## Pleurotus ostreatus PLEOSDRAFT_1089796 – 60S ribosomal protein L11 [A0A067NFC5]

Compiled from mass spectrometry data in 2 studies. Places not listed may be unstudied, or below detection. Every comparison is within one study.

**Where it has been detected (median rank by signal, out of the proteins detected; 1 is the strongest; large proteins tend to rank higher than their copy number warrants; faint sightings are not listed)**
* cultured cells: #66 of 3500 (2 studies, 56 to 77)

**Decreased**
* xylose only vs glucose only as carbon source, in Pleurotus ostreatus mycelium grown in submerged culture: 2.1x (n=2)
* 30% glucose/70% xylose vs glucose only as carbon source, in Pleurotus ostreatus mycelium grown in submerged culture: 1.5x (n=2)